Eukaryotic initiation factor 4A-III (Eif4a3) in Rattus norvegicus

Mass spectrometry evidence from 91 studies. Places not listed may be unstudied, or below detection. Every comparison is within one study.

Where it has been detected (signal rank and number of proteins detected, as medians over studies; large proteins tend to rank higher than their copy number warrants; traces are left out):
trigeminal ganglion | #250 of 4800 (1 study)
heart primordium | #310 of 7200 (1 study)
INS-1E cells | #320 of 6300 (2 studies, 150 to 500)
primitive heart tube | #420 of 7100 (1 study)
NR8383 cells | #360 of 3700 (2 studies, 89 to 630)
RCS cells | #380 of 3400 (1 study)
INS-1 832/13 cells | #380 of 3200 (1 study)
thymus | #420 of 3800 (1 study)
ovary | #400 of 2400 (1 study)
lung | #620 of 5100 (3 studies, 470 to 730)
testis | #480 of 3000 (4 studies, 400 to 560)
R28 cells | #640 of 4200 (1 study)
astrocytes | #600 of 3700 (1 study)
cultured neuronal cells | #800 of 6300 (1 study)
C6 cells | #390 of 1300 (1 study)
glomerulus | #870 of 6200 (1 study)
spleen | #600 of 2600 (1 study)
atrial cardiomyocytes | #800 of 4400 (1 study)
periodontal ligament | #300 of 600 (1 study)
INS-1 cells | #900 of 5000 (1 study)
heart ventricle | #590 of 2100 (1 study)
spermatocytes | #840 of 4300 (1 study)
spermatids | #840 of 4200 (1 study)
PC12 cells | #820 of 3600 (3 studies, 480 to 860)
oligodendrocyte precursor cells | #800 of 3400 (1 study)
cortical neurons | #800 of 3300 (2 studies, 610 to 980)
bone marrow mesenchymal stromal cells | #1200 of 7300 (1 study)
prostate | #890 of 3900 (1 study)
kidney tubules | #1100 of 5900 (1 study)
kidney | #990 of 4000 (6 studies, 940 to 1700)
spinal cord | #1300 of 5500 (4 studies, 1100 to 2000)
neurointermediate lobe of pituitary | #1500 of 7400 (2 studies, 1300 to 1800)
colon | #770 of 1800 (1 study)
Sertoli cells | #1200 of 4400 (1 study)
biotube graft | #740 of 1600 (1 study)
NR8383 macrophages | #700 of 1300 (1 study)
lateral septum | #1200 of 3800 (1 study)
left atrium | #1500 of 5600 (1 study)
right atrium | #1500 of 5700 (1 study)
cardiomyocyte-neuron co-culture | #1000 of 2500 (1 study)
skeletal muscle | #1100 of 2600 (2 studies, 1000 to 1100)
medial amygdala | #1500 of 4500 (1 study)
frontal cortex | #1900 of 6700 (1 study)
left ventricle | #1700 of 5400 (1 study)
liver | #1400 of 3300 (13 studies, middle half 1100 to 1600)
brain | #1500 of 3300 (8 studies, middle half 1200 to 1800)
hippocampus | #1900 of 5200 (6 studies, 1500 to 2300)
right ventricle | #2000 of 5300 (1 study)
cardiomyocytes | #1700 of 3500 (4 studies, 980 to 2100)
cochlea | #1300 of 2000 (1 study)
submandibular gland | #2000 of 4700 (1 study)
heart left ventricle | #1700 of 3300 (4 studies, 1500 to 1900)
medial prefrontal cortex | #2100 of 4500 (1 study)
heart | #2200 of 4400 (7 studies, 1100 to 2700)
cerebral cortex | #2200 of 3900 (1 study)
cardiac fibroblasts | #1900 of 2800 (1 study)
nucleus accumbens | #2900 of 5900 (2 studies, 2600 to 3300)
cerebellum molecular layer | #3000 of 5100 (1 study)
cerebellar white matter | #3400 of 4900 (1 study)

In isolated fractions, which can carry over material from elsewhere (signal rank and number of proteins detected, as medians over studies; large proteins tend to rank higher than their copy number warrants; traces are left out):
INS-1E cells, nucleus | #79 of 9300 (1 study)
forebrain, nucleus | #51 of 850 (1 study)
INS-1E cells, cytoplasm | #150 of 6800 (1 study)
INS-1E cells, membranes | #280 of 9300 (1 study)
spermatids, manchette | #250 of 1700 (1 study)
PC12 cells, culture medium | #460 of 1900 (1 study)
liver, microsomes | #910 of 5400 (1 study)
cultured neurons, membranes | #630 of 2300 (1 study)
brain, synaptic vesicles | #920 of 3200 (1 study)
L6 myoblasts, membranes | #1400 of 6200 (1 study)

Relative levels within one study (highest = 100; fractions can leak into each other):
testis 100, spleen 52, lung 51, kidney 36, down to skeletal muscle 15
testis 100, lung 56, kidney 52, skeletal muscle 35
testis 100, brain 52, kidney 51, liver 44
fractions of INS-1E cells: nucleus 100, cytoplasm 48, whole 34, membranes 20

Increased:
7-day myotubes vs undifferentiated myoblasts [membrane-enriched fraction of rat L6 myoblast cell line differentiated into myotubes]: 1.3x (n=3)

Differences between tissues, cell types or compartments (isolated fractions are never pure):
defect callus with scaffold vs contralateral bone, diabetic rats, 21 days [femoral bone tissue of rats]: 1.5x lower (n=4)
membrane fraction vs total lysate [Rattus norvegicus INS-1E cells]: 2x lower (n=3)
nucleus vs total lysate [Rattus norvegicus INS-1E cells]: 2.8x higher (n=3)
testis vs liver, both fresh frozen [Rattus norvegicus]: 2.9x higher (n=4)
testis vs kidney [Rattus norvegicus]: 2x higher (n=4)
testis vs liver [Rattus norvegicus]: 2.1x higher (n=3)